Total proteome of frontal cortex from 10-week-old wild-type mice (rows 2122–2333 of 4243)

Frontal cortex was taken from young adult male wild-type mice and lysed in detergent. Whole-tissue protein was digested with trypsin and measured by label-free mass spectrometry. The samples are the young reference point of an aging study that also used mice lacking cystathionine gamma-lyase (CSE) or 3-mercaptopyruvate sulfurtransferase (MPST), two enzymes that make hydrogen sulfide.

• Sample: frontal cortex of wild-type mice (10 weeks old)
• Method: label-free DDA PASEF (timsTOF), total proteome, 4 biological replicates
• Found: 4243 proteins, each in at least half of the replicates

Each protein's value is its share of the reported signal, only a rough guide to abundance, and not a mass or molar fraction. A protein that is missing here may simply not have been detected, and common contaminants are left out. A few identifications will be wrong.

• Adcy9, Adenylate cyclase type 9 [P51830] [48 ppm]
• Dock3, Dedicator of cytokinesis protein 3 [Q8CIQ7] [48 ppm]
• Stum, Protein stum homolog [Q0VBF8] [48 ppm]
• Iglon5, IgLON family member 5 [Q8HW98] [48 ppm]
• Ppp1r21, Protein phosphatase 1 regulatory subunit 21 [Q3TDD9] [48 ppm]
• Nudcd3, NudC domain-containing protein 3 [Q8R1N4] [48 ppm]
• Llgl1, Lethal(2) giant larvae protein homolog 1 [Q80Y17] [47 ppm]
• Tagln, Transgelin [P37804] [47 ppm]
• Arhgef18, Rho guanine nucleotide exchange factor 18 [Q6P9R4] [47 ppm]
• Sncg, Gamma-synuclein [Q9Z0F7] [47 ppm]
• Pdxdc1, Pyridoxal-dependent decarboxylase domain-containing protein 1 [Q99K01] [47 ppm]
• Tagln2, Transgelin-2 [Q9WVA4] [47 ppm]
• Mecr, Enoyl-[acyl-carrier-protein] reductase, mitochondrial [Q9DCS3] [47 ppm]
• Rbx1, E3 ubiquitin-protein ligase RBX1 [P62878] [47 ppm]
• Ttc7b, Tetratricopeptide repeat protein 7B [E9Q6P5] [47 ppm]
• Hmgcs1, Hydroxymethylglutaryl-CoA synthase, cytoplasmic [Q8JZK9] [47 ppm]
• Bcat1, Branched-chain-amino-acid aminotransferase, cytosolic [P24288] [47 ppm]
• Dhodh, Dihydroorotate dehydrogenase (quinone), mitochondrial [O35435] [47 ppm]
• Prx, Periaxin [O55103] [47 ppm]
• Slc25a31, ADP/ATP translocase 4 [Q3V132] [47 ppm]
• Clvs2, Clavesin-2 [Q8BG92] [47 ppm]
• Neo1, Neogenin [P97798] [47 ppm]
• Ptgr2, Prostaglandin reductase 2 [Q8VDQ1] [47 ppm]
• Dnaja3, DnaJ homolog subfamily A member 3, mitochondrial [Q99M87] [47 ppm]
• Kcnj10, ATP-sensitive inward rectifier potassium channel 10 [Q9JM63] [47 ppm]
• Dock2, Dedicator of cytokinesis protein 2 [Q8C3J5] [47 ppm]
• Sbds, Ribosome maturation protein SBDS [P70122] [47 ppm]
• Rasgrf2, Ras-specific guanine nucleotide-releasing factor 2 [P70392] [47 ppm]
• Tomm40, Mitochondrial import receptor subunit TOM40 homolog [Q9QYA2] [47 ppm]
• Prps1, Ribose-phosphate pyrophosphokinase 1 [Q9D7G0] [47 ppm]
• Sacs, Sacsin [Q9JLC8] [47 ppm]
• Cenpb, Major centromere autoantigen B [P27790] [47 ppm]
• Cacna2d3, Voltage-dependent calcium channel subunit alpha-2/delta-3 [Q9Z1L5] [46 ppm]
• Bag5, BAG family molecular chaperone regulator 5 [Q8CI32] [46 ppm]
• Gorasp2, Golgi reassembly-stacking protein 2 [Q99JX3] [46 ppm]
• Dguok, Deoxyguanosine kinase, mitochondrial [Q9QX60] [46 ppm]
• Mblac2, Acyl-coenzyme A thioesterase MBLAC2 [Q8BL86] [46 ppm]
• Psph, Phosphoserine phosphatase [Q99LS3] [46 ppm]
• Pcyox1l, Prenylcysteine oxidase 1-like [Q8C7K6] [46 ppm]
• Ankrd63, Ankyrin repeat domain-containing protein 63 [A2ARS0] [46 ppm]
• Tsg101, Tumor susceptibility gene 101 protein [Q61187] [46 ppm]
• Nudt9, ADP-ribose pyrophosphatase, mitochondrial [Q8BVU5] [46 ppm]
• Psma4, Proteasome subunit alpha type-4 [Q9R1P0] [46 ppm]
• Lypla2, Acyl-protein thioesterase 2 [Q9WTL7] [46 ppm]
• Elavl4, ELAV-like protein 4 [Q61701] [46 ppm]
• Scn1b, Sodium channel regulatory subunit beta-1 [P97952] [46 ppm]
• Copb1, Coatomer subunit beta [Q9JIF7] [46 ppm]
• Eif3b, Eukaryotic translation initiation factor 3 subunit B [Q8JZQ9] [46 ppm]
• Vwa5a, von Willebrand factor A domain-containing protein 5A [Q99KC8] [46 ppm]
• Tmem163, Transmembrane protein 163 [Q8C996] [46 ppm]
• Stx6, Syntaxin-6 [Q9JKK1] [46 ppm]
• Sephs1, Selenide, water dikinase 1 [Q8BH69] [46 ppm]
• Phactr4, Phosphatase and actin regulator 4 [Q501J7] [46 ppm]
• Ddost, Dolichyl-diphosphooligosaccharide--protein glycosyltransferase 48 kDa subunit [O54734] [46 ppm]
• Slc7a14, Solute carrier family 7 member 14 [Q8BXR1] [46 ppm]
• Ptgds, Prostaglandin-H2 D-isomerase [O09114] [45 ppm]
• Pdpr, Pyruvate dehydrogenase phosphatase regulatory subunit, mitochondrial [Q7TSQ8] [45 ppm]
• Vps26a, Vacuolar protein sorting-associated protein 26A [P40336] [45 ppm]
• Wbp11, WW domain-binding protein 11 [Q923D5] [45 ppm]
• Abhd11, sn-1-specific diacylglycerol lipase ABHD11 [Q8K4F5] [45 ppm]
• Mindy1, Ubiquitin carboxyl-terminal hydrolase MINDY-1 [Q76LS9] [45 ppm]
• Plxna1, Plexin-A1 [P70206] [45 ppm]
• Fxyd6, FXYD domain-containing ion transport regulator 6 [Q9D164] [45 ppm]
• Tars1, Threonine--tRNA ligase 1, cytoplasmic [Q9D0R2] [45 ppm]
• Rpl29, Large ribosomal subunit protein eL29 [P47915] [45 ppm]
• Tsfm, Elongation factor Ts, mitochondrial [Q9CZR8] [45 ppm]
• Iqsec3, IQ motif and SEC7 domain-containing protein 3 [Q3TES0] [45 ppm]
• Myg1, MYG1 exonuclease [Q9JK81] [45 ppm]
• Cit, Citron Rho-interacting kinase [P49025] [45 ppm]
• Metap2, Methionine aminopeptidase 2 [O08663] [45 ppm]
• Ptprf, Receptor-type tyrosine-protein phosphatase F [A2A8L5] [45 ppm]
• Gapvd1, GTPase-activating protein and VPS9 domain-containing protein 1 [Q6PAR5] [44 ppm]
• Fbxo3, F-box only protein 3 [Q9DC63] [44 ppm]
• Micu1, Calcium uptake protein 1, mitochondrial [Q8VCX5] [44 ppm]
• Hsd17b4, Peroxisomal multifunctional enzyme type 2 [P51660] [44 ppm]
• Nagk, N-acetyl-D-glucosamine kinase [Q9QZ08] [44 ppm]
• Dgkg, Diacylglycerol kinase gamma [Q91WG7] [44 ppm]
• Atg2a, Autophagy-related protein 2 homolog A [Q6P4T0] [44 ppm]
• Cad, Multifunctional protein CAD [B2RQC6] [44 ppm]
• Actr10, Actin-related protein 10 [Q9QZB7] [44 ppm]
• Adgrb1, Adhesion G protein-coupled receptor B1 [Q3UHD1] [44 ppm]
• Sntb1, Beta-1-syntrophin [Q99L88] [44 ppm]
• Stxbp6, Syntaxin-binding protein 6 [Q8R3T5] [44 ppm]
• Cyld, Ubiquitin carboxyl-terminal hydrolase CYLD [Q80TQ2] [44 ppm]
• Mccc2, Methylcrotonoyl-CoA carboxylase beta chain, mitochondrial [Q3ULD5] [44 ppm]
• Mrps26, Small ribosomal subunit protein mS26 [Q80ZS3] [44 ppm]
• Acadvl, Very long-chain specific acyl-CoA dehydrogenase, mitochondrial [P50544] [44 ppm]
• Fn3k, Fructosamine-3-kinase [Q9ER35] [44 ppm]
• Crot, Peroxisomal carnitine O-octanoyltransferase [Q9DC50] [44 ppm]
• Ttbk1, Tau-tubulin kinase 1 [Q6PCN3] [44 ppm]
• Lgi3, Leucine-rich repeat LGI family member 3 [Q8K406] [43 ppm]
• Smpd3, Sphingomyelin phosphodiesterase 3 [Q9JJY3] [43 ppm]
• Synpr, Synaptoporin [Q8BGN8] [43 ppm]
• Nit2, Omega-amidase NIT2 [Q9JHW2] [43 ppm]
• Glrx5, Glutaredoxin-related protein 5, mitochondrial [Q80Y14] [43 ppm]
• Cdh10, Cadherin-10 [P70408] [43 ppm]
• Map1lc3b, Microtubule-associated protein 1 light chain 3 beta [Q9CQV6] [43 ppm]
• Mrpl40, Large ribosomal subunit protein mL40 [Q9Z2Q5] [43 ppm]
• Gbe1, 1,4-alpha-glucan-branching enzyme [Q9D6Y9] [43 ppm]
• Map7, Ensconsin [O88735] [43 ppm]
• Pex14, Peroxisomal membrane protein PEX14 [Q9R0A0] [43 ppm]
• Rcan1, Calcipressin-1 [Q9JHG6] [43 ppm]
• Gga1, ADP-ribosylation factor-binding protein GGA1 [Q8R0H9] [43 ppm]
• Rpl22l1, Ribosomal protein eL22-like 1 [Q9D7S7] [43 ppm]
• Epha3, Ephrin type-A receptor 3 [P29319] [43 ppm]
• Sltm, SAFB-like transcription modulator [Q8CH25] [43 ppm]
• Asl, Argininosuccinate lyase [Q91YI0] [43 ppm]
• Dgki, Diacylglycerol kinase iota [D3YWQ0] [43 ppm]
• Camkk1, Calcium/calmodulin-dependent protein kinase kinase 1 [Q8VBY2] [43 ppm]
• Rbbp9, Serine hydrolase RBBP9 [O88851] [43 ppm]
• Nlgn2, Neuroligin-2 [Q69ZK9] [43 ppm]
• Grin2a, Glutamate receptor ionotropic, NMDA 2A [P35436] [43 ppm]
• Coq5, 2-methoxy-6-polyprenyl-1,4-benzoquinol methylase, mitochondrial [Q9CXI0] [43 ppm]
• Araf, Serine/threonine-protein kinase A-Raf [P04627] [43 ppm]
• Bax, Apoptosis regulator BAX [Q07813] [42 ppm]
• Usp10, Ubiquitin carboxyl-terminal hydrolase 10 [P52479] [42 ppm]
• Dip2b, Disco-interacting protein 2 homolog B [Q3UH60] [42 ppm]
• Nploc4, Nuclear protein localization protein 4 homolog [P60670] [42 ppm]
• Adgrl3, Adhesion G protein-coupled receptor L3 [Q80TS3] [42 ppm]
• Kif3a, Kinesin-like protein KIF3A [P28741] [42 ppm]
• Calb2, Calretinin [Q08331] [42 ppm]
• Fam81a, Protein FAM81A [Q3UXZ6] [42 ppm]
• Map2k6, Dual specificity mitogen-activated protein kinase kinase 6 [P70236] [42 ppm]
• Rapgef4, Rap guanine nucleotide exchange factor 4 [Q9EQZ6] [42 ppm]
• Urod, Uroporphyrinogen decarboxylase [P70697] [42 ppm]
• Mmab, Corrinoid adenosyltransferase MMAB [Q9D273] [42 ppm]
• Dnajc8, DnaJ homolog subfamily C member 8 [Q6NZB0] [42 ppm]
• Ralgapb, Ral GTPase-activating protein subunit beta [Q8BQZ4] [42 ppm]
• Tbcd, Tubulin-specific chaperone D [Q8BYA0] [42 ppm]
• Hnmt, Histamine N-methyltransferase [Q91VF2] [42 ppm]
• Serpina3c, Serine protease inhibitor A3C [P29621] [42 ppm]
• Gnai3, Guanine nucleotide-binding protein G(i) subunit alpha-3 [Q9DC51] [42 ppm]
• Acsf3, Malonate--CoA ligase ACSF3, mitochondrial [Q3URE1] [42 ppm]
• Rbp1, Retinol-binding protein 1 [Q00915] [42 ppm]
• Uap1l1, UDP-N-acetylhexosamine pyrophosphorylase-like protein 1 [Q3TW96] [42 ppm]
• Pithd1, PITH domain-containing protein 1 [Q8BWR2] [42 ppm]
• Slc39a10, Zinc transporter ZIP10 [Q6P5F6] [42 ppm]
• Tuba8, Tubulin alpha-8 chain [Q9JJZ2] [42 ppm]
• Csnk2a2, Casein kinase II subunit alpha' [O54833] [42 ppm]
• Scn2b, Sodium channel regulatory subunit beta-2 [Q56A07] [42 ppm]
• Eml4, Echinoderm microtubule-associated protein-like 4 [Q3UMY5] [42 ppm]
• Nisch, Nischarin [Q80TM9] [42 ppm]
• Stx4, Syntaxin-4 [P70452] [42 ppm]
• Wipi2, WD repeat domain phosphoinositide-interacting protein 2 [Q80W47] [42 ppm]
• Rab4a, Ras-related protein Rab-4A [P56371] [42 ppm]
• Ehd4, EH domain-containing protein 4 [Q9EQP2] [42 ppm]
• Ak2, Adenylate kinase 2, mitochondrial [Q9WTP6] [42 ppm]
• Vcam1, Vascular cell adhesion protein 1 [P29533] [42 ppm]
• Ubl4a, Ubiquitin-like protein 4A [P21126] [41 ppm]
• Hint3, Adenosine 5'-monophosphoramidase HINT3 [Q9CPS6] [41 ppm]
• Atat1, Alpha-tubulin N-acetyltransferase 1 [Q8K341] [41 ppm]
• Vps53, Vacuolar protein sorting-associated protein 53 homolog [Q8CCB4] [41 ppm]
• Banf1, Barrier-to-autointegration factor [O54962] [41 ppm]
• Dgkd, Diacylglycerol kinase delta [E9PUQ8] [41 ppm]
• Plch2, 1-phosphatidylinositol 4,5-bisphosphate phosphodiesterase eta-2 [A2AP18] [41 ppm]
• Rps26, Small ribosomal subunit protein eS26 [P62855] [41 ppm]
• Crocc, Rootletin [Q8CJ40] [41 ppm]
• Rpl31, Large ribosomal subunit protein eL31 [P62900] [41 ppm]
• Wnk1, Serine/threonine-protein kinase WNK1 [P83741] [41 ppm]
• Palmd, Palmdelphin [Q9JHU2] [41 ppm]
• Gapdhs, Glyceraldehyde-3-phosphate dehydrogenase, testis-specific [Q64467] [41 ppm]
• Mug1, Murinoglobulin-1 [P28665] [41 ppm]
• Nln, Neurolysin, mitochondrial [Q91YP2] [41 ppm]
• Pdlim1, PDZ and LIM domain protein 1 [O70400] [41 ppm]
• Bola1, BolA-like protein 1 [Q9D8S9] [41 ppm]
• Cbarp, Voltage-dependent calcium channel beta subunit-associated regulatory protein [Q66L44] [41 ppm]
• Grm5, Metabotropic glutamate receptor 5 [Q3UVX5] [41 ppm]
• Sipa1l1, Signal-induced proliferation-associated 1-like protein 1 [Q8C0T5] [41 ppm]
• Lcp1, Plastin-2 [Q61233] [41 ppm]
• Bltp3b, Bridge-like lipid transfer protein family member 3B [A2RSJ4] [41 ppm]
• Btbd8, BTB/POZ domain-containing protein 8 [D3YUB6] [41 ppm]
• Hnrnpll, Heterogeneous nuclear ribonucleoprotein L-like [Q921F4] [41 ppm]
• Pgm2, Phosphopentomutase [Q7TSV4] [41 ppm]
• Yars2, Tyrosine--tRNA ligase, mitochondrial [Q8BYL4] [41 ppm]
• Safb, Scaffold attachment factor B1 [D3YXK2] [41 ppm]
• Eif2b4, Translation initiation factor eIF2B subunit delta [Q61749] [41 ppm]
• Golga4, Golgin subfamily A member 4 [Q91VW5] [40 ppm]
• Msra, Mitochondrial peptide methionine sulfoxide reductase [Q9D6Y7] [40 ppm]
• Myo15a, Unconventional myosin-XV [Q9QZZ4] [40 ppm]
• Ddi2, Protein DDI1 homolog 2 [A2ADY9] [40 ppm]
• Anxa2, Annexin A2 [P07356] [40 ppm]
• Copg1, Coatomer subunit gamma-1 [Q9QZE5] [40 ppm]
• Pde8b, High affinity cAMP-specific and IBMX-insensitive 3',5'-cyclic phosphodiesterase 8B [E9Q4S1] [40 ppm]
• Lrrc40, Leucine-rich repeat-containing protein 40 [Q9CRC8] [40 ppm]
• Dnm2, Dynamin-2 [P39054] [40 ppm]
• Uqcc2, Ubiquinol-cytochrome c reductase complex assembly factor 2 [Q9CQY6] [40 ppm]
• Trmt112, Multifunctional methyltransferase subunit TRM112-like protein [Q9DCG9] [40 ppm]
• Serpina1b, Alpha-1-antitrypsin 1-2 [P22599] [40 ppm]
• Svop, Synaptic vesicle 2-related protein [Q8BFT9] [40 ppm]
• Wdr48, WD repeat-containing protein 48 [Q8BH57] [40 ppm]
• Fxr1, RNA-binding protein FXR1 [Q61584] [40 ppm]
• Papss1, Bifunctional 3'-phosphoadenosine 5'-phosphosulfate synthase 1 [Q60967] [40 ppm]
• Clip3, CAP-Gly domain-containing linker protein 3 [B9EHT4] [40 ppm]
• Hap1, Huntingtin-associated protein 1 [O35668] [40 ppm]
• Sorcs2, VPS10 domain-containing receptor SorCS2 [Q9EPR5] [40 ppm]
• Rab11fip2, Rab11 family-interacting protein 2 [G3XA57] [40 ppm]
• Ptges3, Prostaglandin E synthase 3 [Q9R0Q7] [40 ppm]
• Ylpm1, YLP motif-containing protein 1 [Q9R0I7] [40 ppm]
• Nudt2, Bis(5'-nucleosyl)-tetraphosphatase [asymmetrical] [P56380] [40 ppm]
• Rgs8, Regulator of G-protein signaling 8 [Q8BXT1] [40 ppm]
• Serpinh1, Serpin H1 [P19324] [40 ppm]
• Coq3, Ubiquinone biosynthesis O-methyltransferase, mitochondrial [Q8BMS4] [40 ppm]
• Dhx15, ATP-dependent RNA helicase DHX15 [O35286] [40 ppm]
• Rabif, Guanine nucleotide exchange factor MSS4 [Q91X96] [40 ppm]
• Adissp, Adipose-secreted signaling protein [Q9D1K7] [40 ppm]
• Arhgap35, Rho GTPase-activating protein 35 [Q91YM2] [40 ppm]
• Acot1, Acyl-coenzyme A thioesterase 1 [O55137] [40 ppm]
• Lsm3, U6 snRNA-associated Sm-like protein LSm3 [P62311] [40 ppm]
• Acsl4, Long-chain-fatty-acid--CoA ligase 4 [Q9QUJ7] [40 ppm]
• Snu13, NHP2-like protein 1 [Q9D0T1] [39 ppm]
• Lmcd1, LIM and cysteine-rich domains protein 1 [Q8VEE1] [39 ppm]
• Rnps1, RNA-binding protein with serine-rich domain 1 [Q99M28] [39 ppm]